**Lipidome of tumor-bearing versus tumor-free rat distal colon**

Distal colon from rats with colon tumors was compared with distal colon from tumor-free rats, all fed a diet without fish oil. Lipids were profiled by reversed-phase LC-MS in positive ion mode. The study does not describe how the tumors arose.

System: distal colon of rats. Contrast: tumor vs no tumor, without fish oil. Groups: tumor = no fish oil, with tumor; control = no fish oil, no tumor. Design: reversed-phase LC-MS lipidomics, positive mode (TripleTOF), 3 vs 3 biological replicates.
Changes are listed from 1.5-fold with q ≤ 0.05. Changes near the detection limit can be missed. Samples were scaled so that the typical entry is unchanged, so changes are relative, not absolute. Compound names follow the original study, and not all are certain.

Of 294 compounds tested, 30 were higher and 8 lower in “tumor” than in “control”.

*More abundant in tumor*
- LPC P-18:0 — 13-fold, 3/3 agree
- LPE 22:1 — 13-fold, 3/3 agree
- LPE 20:2 — 12-fold, 3/3 agree
- LPE 22:0 — 10-fold, 3/3 agree
- LPE 24:1 — 9.6-fold, 3/3 agree
- LPE 20:1 — 9.4-fold, 3/3 agree
- LPE 24:0 — 9-fold, 3/3 agree
- LPE 18:0 — 6.8-fold, 3/3 agree
- LPE 17:0 — 5.8-fold, 3/3 agree
- LPE 23:0 — 5.7-fold, 3/3 agree
- LPE 18:1 — 5.7-fold, 3/3 agree
- LPE 16:0 — 5.5-fold, 3/3 agree
- LPC 20:2 — 5.3-fold, 3/3 agree
- LPC 20:1 — 5.3-fold, 3/3 agree
- LPC 24:4 — 5.2-fold, 3/3 agree
- LPC 22:2 — 5.2-fold, 3/3 agree
- LPE 18:2 — 5-fold, 3/3 agree
- LPC 22:1 — 4.4-fold, 3/3 agree
- LPC P-20:0 — 4.4-fold, 3/3 agree
- PC P-22:0 — 4.3-fold, 3/3 agree
- PE P-32:0 — 4.2-fold, 3/3 agree
- LPC 22:4 — 3.9-fold, 3/3 agree
- LPC 18:1 — 3.6-fold, 3/3 agree
- LPE 20:3 — 3.3-fold, 3/3 agree
- LPC 14:0 — 3.2-fold, 3/3 agree
- PC 44:8 — 3-fold, 3/3 agree
- PC 31:0 — 2.8-fold, 3/3 agree
- LPE 19:0 — 2.7-fold, 3/3 agree
- PE P-32:1 — 2.5-fold, 3/3 agree
- LPC 24:1 — 2.3-fold, 3/3 agree

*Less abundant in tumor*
- CE 22:1 — 38-fold, 3/3 agree
- DG 38:7 — 7.5-fold, 3/3 agree
- CE 20:1 — 6.9-fold, 3/3 agree
- SM 36:2 — 4.7-fold, 3/3 agree
- SM 42:4 — 2.6-fold, 3/3 agree
- TG 51:4 — 2.5-fold, 3/3 agree
- SM 40:2 — 2.5-fold, 3/3 agree
- SM 41:2 — 2.4-fold, 3/3 agree

Lysophospholipids dominate the increases, especially lysophosphatidylethanolamines (LPE 16:0 to 24:1), mostly with saturated or monounsaturated chains, along with several lysophosphatidylcholines. Several cholesteryl esters and sphingomyelins decrease. Lysophospholipids come from phospholipase activity, which can occur in the tissue or during sample handling, and tumor-bearing colon differs from normal colon in its mix of cell types.